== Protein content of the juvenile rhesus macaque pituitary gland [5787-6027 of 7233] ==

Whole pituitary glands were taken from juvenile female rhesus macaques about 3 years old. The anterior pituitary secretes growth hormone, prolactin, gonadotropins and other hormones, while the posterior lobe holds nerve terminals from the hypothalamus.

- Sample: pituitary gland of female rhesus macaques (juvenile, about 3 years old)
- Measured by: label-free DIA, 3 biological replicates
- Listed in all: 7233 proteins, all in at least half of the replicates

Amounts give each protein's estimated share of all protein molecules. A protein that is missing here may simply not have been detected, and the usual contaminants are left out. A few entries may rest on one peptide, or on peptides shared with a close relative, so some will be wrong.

- NAA16 N-alpha-acetyltransferase 16, NatA auxiliary subunit | 4.1 ppm
- DDX18 ATP-dependent RNA helicase | 4.1 ppm
- F7H7A1 chymotrypsin | 4.1 ppm
- ABHD13 Protein ABHD13 | 4.1 ppm
- TSPYL2 Testis-specific Y-encoded-like protein 2 | 4.1 ppm
- PHAX Phosphorylated adapter RNA export protein | 4.1 ppm
- GSKIP GSK3B interacting protein | 4.1 ppm
- F6SJC1 | 4.1 ppm
- CREBBP histone acetyltransferase | 4.1 ppm
- CCDC115 Vacuolar ATPase assembly protein VMA22 | 4.1 ppm
- EVL Ena/VASP-like protein | 4.1 ppm
- MYOF Myoferlin | 4.1 ppm
- EGK_20560 Negative regulator of P-body association | 4.1 ppm
- SMYD5 Protein-lysine N-trimethyltransferase SMYD5 | 4.1 ppm
- EFNB1 Ephrin-B1 | 4.1 ppm
- F6SVG0 | 4.1 ppm
- FAIM Fas apoptotic inhibitory molecule 1 | 4.1 ppm
- FZD7 Frizzled class receptor 7 | 4.1 ppm, seen in 2 of 3
- KIAA1191 Putative monooxygenase p33MONOX | 4 ppm
- B6CJX9 | 4 ppm
- RFC3 Replication factor C subunit 3 | 4 ppm
- GUCY1A1 Guanylate cyclase soluble subunit alpha-1 | 4 ppm
- A0A1D5QGJ3 | 4 ppm
- GRM1 Metabotropic glutamate receptor 1 | 4 ppm
- FNDC10 Fibronectin type III domain containing 10 | 4 ppm
- EGK_12150 3-oxoacyl-[acyl-carrier-protein] synthase, mitochondrial | 4 ppm
- CCDC88A Coiled-coil domain containing 88A | 4 ppm
- EGK_05556 Ig-like domain-containing protein | 4 ppm
- FOXJ2 Forkhead box J2 | 4 ppm
- A0A1D5R1H3 | 4 ppm
- POLR3A DNA-directed RNA polymerase subunit | 4 ppm
- EGK_00395 Macoilin | 4 ppm
- MUTED Biogenesis of lysosome-related organelles complex 1 subunit 5 | 4 ppm
- NAT1 arylamine N-acetyltransferase | 4 ppm
- GRIA2 Glutamate receptor | 4 ppm
- A0A1D5RGK5 | 4 ppm
- DHTKD1 2-oxoadipate dehydrogenase complex component E1 | 4 ppm
- NFIB Nuclear factor 1 | 4 ppm
- PLCD4 Phosphoinositide phospholipase C | 4 ppm
- BCR Breakpoint cluster region protein isoform 1 | 4 ppm
- F7ASL5 | 4 ppm
- MPP7 MAGUK p55 subfamily member 7 | 4 ppm
- MINDY2 Ubiquitin carboxyl-terminal hydrolase | 4 ppm
- A0A1D5RFJ8 | 4 ppm
- A0A1D5Q901 | 4 ppm
- CD163 Scavenger receptor cysteine-rich type 1 protein M130 | 4 ppm
- DYNC2LI1 Cytoplasmic dynein 2 light intermediate chain 1 | 4 ppm
- F6RCA6 | 4 ppm
- NUMBL NUMB like endocytic adaptor protein | 4 ppm
- A0A1D5QCF9 | 4 ppm
- A0A1D5R668 | 4 ppm
- NOS1 Nitric oxide synthase 1 | 4 ppm
- H9FXN8 | 4 ppm
- CC2D2A Coiled-coil and C2 domain containing 2A | 4 ppm
- A0A1D5QAX0 | 4 ppm
- DIPK2A Divergent protein kinase domain 2A | 4 ppm
- RBPJ Recombining binding protein suppressor of hairless | 4 ppm
- A0A1D5R844 | 4 ppm
- DPYS Dihydropyrimidinase | 4 ppm, seen in 2 of 3
- KRT7 Keratin, type II cytoskeletal 7 | 4 ppm
- ZCCHC3 Zinc finger CCHC-type containing 3 | 4 ppm
- TIMM21 Mitochondrial import inner membrane translocase subunit Tim21 | 4 ppm, seen in 2 of 3
- A0A1D5R525 | 4 ppm
- CHD2 Chromodomain helicase DNA binding protein 2 | 4 ppm
- PIGN GPI ethanolamine phosphate transferase 1 | 4 ppm
- TSEN54 tRNA splicing endonuclease subunit 54 | 4 ppm
- NEFH Uncharacterized protein | 4 ppm, seen in 2 of 3
- SLPI WAP four-disulfide core domain protein 5 | 4 ppm, seen in 2 of 3
- MTG2 Mitochondrial ribosome-associated GTPase 2 | 4 ppm
- F6QQ79 | 3.9 ppm, seen in 2 of 3
- F6YLF6 | 3.9 ppm
- VLDLR Very low-density lipoprotein receptor | 3.9 ppm
- SMG1 Serine/threonine-protein kinase SMG1 | 3.9 ppm
- NAA30 N-alpha-acetyltransferase 30 | 3.9 ppm
- F6VL96 | 3.9 ppm
- TMSB15B Thymosin beta | 3.9 ppm
- HERC4 Probable E3 ubiquitin-protein ligase HERC4 | 3.9 ppm
- IFT25 Intraflagellar transport protein 25 homolog | 3.9 ppm
- A0A1D5QAG0 | 3.9 ppm
- FRY FRY microtubule binding protein | 3.9 ppm
- PARP10 Poly [ADP-ribose] polymerase | 3.9 ppm
- CARTPT Cocaine- and amphetamine-regulated transcript protein | 3.9 ppm, seen in 2 of 3
- PNMAL2 PNMA-like protein 2 | 3.9 ppm
- EGK_18415 Maleylacetoacetate isomerase | 3.9 ppm, seen in 2 of 3
- MIER1 Mesoderm induction early response protein 1 | 3.9 ppm
- MZT1 Mitotic-spindle organizing protein 1 | 3.9 ppm
- F7ESS2 | 3.9 ppm
- A0A1D5QH53 | 3.9 ppm
- F6W9X4 | 3.9 ppm
- COL8A1 Collagen type VIII alpha 1 chain | 3.9 ppm
- H9EQB0 | 3.9 ppm
- DNAJA4 DnaJ heat shock protein family (Hsp40) member A4 | 3.9 ppm
- A0A1D5Q9H8 | 3.9 ppm
- SETD1A [histone H3]-lysine(4) N-methyltransferase | 3.9 ppm
- SPTA1 Spectrin alpha chain, erythrocytic 1 | 3.9 ppm
- F6WK94 | 3.9 ppm
- LRCH3 Leucine rich repeats and calponin homology domain containing 3 | 3.9 ppm
- PDLIM1 PDZ and LIM domain 1 | 3.9 ppm
- ZNF451 E3 SUMO-protein ligase ZNF451 | 3.9 ppm
- F7FVD5 | 3.9 ppm
- ALG3 Dol-P-Man:Man(5)GlcNAc(2)-PP-Dol alpha-1,3-mannosyltransferase | 3.9 ppm
- ALG1 Chitobiosyldiphosphodolichol beta-mannosyltransferase | 3.9 ppm
- A0A1D5RHL0 | 3.9 ppm
- ZC3HAV1L Zinc finger CCCH-type containing, antiviral 1 like | 3.9 ppm
- A0A1D5R3S4 | 3.9 ppm
- A0A1D5Q6B5 | 3.9 ppm
- TBC1D22A TBC1 domain family member 22A | 3.9 ppm
- EGK_09644 CUGBP Elav-like family member 4 | 3.9 ppm, seen in 2 of 3
- ST3GAL6 Type 2 lactosamine alpha-2,3-sialyltransferase | 3.9 ppm
- STAMBPL1 AMSH-like protease | 3.9 ppm
- F7GSN3 | 3.9 ppm, seen in 2 of 3
- F6WIE8 | 3.9 ppm
- A0A1D5QMU7 | 3.9 ppm
- ZNF687 Zinc finger protein 687 | 3.9 ppm, seen in 2 of 3
- A0A1D5Q2U9 | 3.9 ppm
- LOC100427967 Galectin | 3.9 ppm
- SALL2 Sal-like protein 2 | 3.9 ppm
- PTPN13 Tyrosine-protein phosphatase non-receptor type 13 | 3.9 ppm
- F6YYY3 | 3.8 ppm
- EHBP1 EH domain binding protein 1 | 3.8 ppm
- PACSIN3 Protein kinase C and casein kinase substrate in neurons 3 | 3.8 ppm
- SAP130 Sin3A associated protein 130 | 3.8 ppm
- NTHL1 Endonuclease III-like protein 1 | 3.8 ppm
- BTAF1 B-TFIID TATA-box binding protein associated factor 1 | 3.8 ppm
- RAPGEF2 Rap guanine nucleotide exchange factor 2 | 3.8 ppm
- HEATR1 HEAT repeat-containing protein 1 | 3.8 ppm
- TMEM231 Transmembrane protein 231 | 3.8 ppm
- PAMR1 Inactive serine protease PAMR1 | 3.8 ppm
- SYT11 Synaptotagmin-11 | 3.8 ppm, seen in 2 of 3
- MAP4 Microtubule-associated protein | 3.8 ppm
- NLE1 Notchless protein homolog 1 | 3.8 ppm
- EXOSC10 Exosome complex component 10 | 3.8 ppm
- YAP1 Yes1 associated transcriptional regulator | 3.8 ppm
- TXNRD3 Thioredoxin reductase 3 | 3.8 ppm, seen in 2 of 3
- DYNC2I2 Cytoplasmic dynein 2 intermediate chain 2 | 3.8 ppm
- ICA1 Islet cell autoantigen 1 | 3.8 ppm
- F6TAY7 | 3.8 ppm
- A0A1D5QER6 | 3.8 ppm
- GLE1 mRNA export factor GLE1 | 3.8 ppm
- EGK_11058 NADP-retinol dehydrogenase | 3.8 ppm
- AKT3 non-specific serine/threonine protein kinase | 3.8 ppm
- A0A1D5R185 Ig-like domain-containing protein | 3.8 ppm, seen in 2 of 3
- VIRMA Vir like m6A methyltransferase associated | 3.8 ppm
- TIMM17B Translocase of inner mitochondrial membrane 17B | 3.8 ppm
- RCAN1 Calcipressin-1 | 3.8 ppm
- INPP5A inositol-polyphosphate 5-phosphatase | 3.8 ppm
- EGK_02484 E3 ubiquitin-protein ligase | 3.8 ppm
- FASTKD5 FAST kinase domains 5 | 3.8 ppm
- MPG DNA-3-methyladenine glycosylase | 3.8 ppm
- BTBD2 BTB/POZ domain-containing protein 2 | 3.8 ppm
- APLP2 Amyloid beta precursor like protein 2 | 3.8 ppm
- ATP9B Phospholipid-transporting ATPase | 3.8 ppm
- TTYH2 Protein tweety homolog | 3.8 ppm
- SARM1 NAD(+) hydrolase SARM1 | 3.8 ppm
- TMCC3 Transmembrane and coiled-coil domain family 3 | 3.8 ppm
- MTMR7 Myotubularin related protein 7 | 3.8 ppm
- UBP1 Upstream-binding protein 1 | 3.8 ppm
- MXRA8 Matrix remodeling-associated protein 8 | 3.8 ppm, seen in 2 of 3
- A0A1D5Q4D0 | 3.8 ppm
- CDC26 Anaphase-promoting complex subunit CDC26 | 3.8 ppm
- TNS3 Tensin 3 | 3.8 ppm
- KIF3B Kinesin-like protein | 3.8 ppm
- SHANK2 SH3 and multiple ankyrin repeat domains 2 | 3.8 ppm
- F7E6W4 | 3.7 ppm
- FER Tyrosine-protein kinase | 3.7 ppm
- EGK_04452 Polypeptide N-acetylgalactosaminyltransferase | 3.7 ppm
- I0FV76 | 3.7 ppm
- AFF4 ALF transcription elongation factor 4 | 3.7 ppm
- TMEM181 Transmembrane protein 181 | 3.7 ppm, seen in 2 of 3
- RAB32 Ras-related protein Rab | 3.7 ppm
- ARHGAP44 Rho GTPase-activating protein 44 | 3.7 ppm
- A0A1D5Q4Q2 | 3.7 ppm
- ARID1A AT-rich interaction domain 1A | 3.7 ppm
- XIAP E3 ubiquitin-protein ligase XIAP | 3.7 ppm
- TPK1 Thiamine pyrophosphokinase | 3.7 ppm
- EGK_07701 Multiple PDZ domain protein | 3.7 ppm
- ABCF2 ATP binding cassette subfamily F member 2 | 3.7 ppm
- CNTN3 Contactin 3 | 3.7 ppm
- EDC3 Enhancer of mRNA-decapping protein 3 | 3.7 ppm
- KATNB1 Katanin p80 WD40 repeat-containing subunit B1 | 3.7 ppm
- SUGP1 SURP and G-patch domain-containing protein 1 | 3.7 ppm
- EHMT1 [histone H3]-lysine(9) N-methyltransferase | 3.7 ppm
- A0A1D5QR76 | 3.7 ppm
- PRMT9 Protein arginine N-methyltransferase 9 | 3.7 ppm
- MYH1 Myosin, heavy chain 1, skeletal muscle, adult | 3.7 ppm
- ZC3H13 Zinc finger CCCH-type containing 13 | 3.7 ppm
- A0A1D5R6B6 | 3.7 ppm, seen in 2 of 3
- F6VE23 | 3.7 ppm
- DMAP1 DNA methyltransferase 1-associated protein 1 | 3.7 ppm
- MASP2 Mannan-binding lectin serine protease 2 | 3.7 ppm
- EGK_09586 Laminin subunit alpha-3 | 3.7 ppm, seen in 2 of 3
- XXYLT1 Xyloside xylosyltransferase 1 | 3.7 ppm
- EGK_08824 Phosphoinositide phospholipase C | 3.7 ppm
- ASCC1 Activating signal cointegrator 1 complex subunit 1 | 3.7 ppm
- EGK_16071 Nucleoside diphosphate-linked moiety X motif 6 | 3.7 ppm
- KPTN Kaptin, actin binding protein | 3.7 ppm
- C6H5orf24 Chromosome 6 C5orf24 homolog | 3.7 ppm, seen in 2 of 3
- EGK_04183 Protein phosphatase | 3.7 ppm
- NCOA6 Nuclear receptor coactivator 6 | 3.7 ppm
- ANKRD13D Ankyrin repeat domain 13D | 3.7 ppm
- COL9A2 Collagen type IX alpha 2 chain | 3.7 ppm, seen in 2 of 3
- PRRT1 Proline rich transmembrane protein 1 | 3.7 ppm, seen in 2 of 3
- MAP3K20 Mitogen-activated protein kinase kinase kinase 20 | 3.7 ppm
- EGK_09052 Cytosolic endo-beta-N-acetylglucosaminidase | 3.7 ppm
- GNB4 G protein subunit beta 4 | 3.7 ppm, seen in 2 of 3
- WDR6 tRNA (34-2'-O)-methyltransferase regulator WDR6 | 3.7 ppm
- HECTD4 HECT domain E3 ubiquitin protein ligase 4 | 3.7 ppm
- PLXNA4 Plexin-A4 | 3.7 ppm
- SMARCD3 SWI/SNF related, matrix associated, actin dependent regulator of chromatin, subfamily d, member 3 | 3.7 ppm
- NFKB1 Nuclear factor NF-kappa-B p105 subunit | 3.6 ppm
- ANK2 Ankyrin 2 | 3.6 ppm
- UBE2L6 E2 ubiquitin-conjugating enzyme | 3.6 ppm
- RAB17 Ras-related protein Rab-17 | 3.6 ppm
- F7FPV8 Kringle domain-containing protein | 3.6 ppm
- PACS2 Phosphofurin acidic cluster sorting protein 2 | 3.6 ppm
- DOP1A DOP1 leucine zipper like protein A | 3.6 ppm
- STON2 Stonin-2 | 3.6 ppm
- LOC703985 L antigen family member 3 | 3.6 ppm, seen in 2 of 3
- GLMN Glomulin, FKBP associated protein | 3.6 ppm
- F7F708 | 3.6 ppm
- ITLN1 Intelectin 1 | 3.6 ppm
- CHSY1 Hexosyltransferase | 3.6 ppm, seen in 2 of 3
- WDR3 WD repeat-containing protein 3 | 3.6 ppm
- CTSC Dipeptidyl peptidase 1 | 3.6 ppm
- CHL1 Neural cell adhesion molecule L1-like protein | 3.6 ppm, seen in 2 of 3
- RELN Reelin | 3.6 ppm
- EEFSEC Selenocysteine-specific elongation factor | 3.6 ppm
- A0A1D5Q4T1 | 3.6 ppm
- YEATS2 YEATS domain-containing protein 2 | 3.6 ppm
- UBTD2 Ubiquitin domain containing 2 | 3.6 ppm
- GDF11 Growth/differentiation factor 11 | 3.6 ppm
- ZNRD2 Sjoegren syndrome/scleroderma autoantigen 1 | 3.6 ppm, seen in 2 of 3
- AP5B1 AP-5 complex subunit beta-1 | 3.6 ppm
- A0A1D5QUR5 | 3.6 ppm, seen in 2 of 3
- GUCY1B1 Guanylate cyclase soluble subunit beta-1 | 3.6 ppm
- EIF2AK3 Eukaryotic translation initiation factor 2-alpha kinase 3 | 3.6 ppm
- MED30 Mediator of RNA polymerase II transcription subunit 30 | 3.6 ppm
- TRIO non-specific serine/threonine protein kinase | 3.6 ppm
- SYN2 Synapsin II | 3.6 ppm
- A0A1D5QD62 | 3.6 ppm
- DENND11 DENN domain-containing protein 11 | 3.6 ppm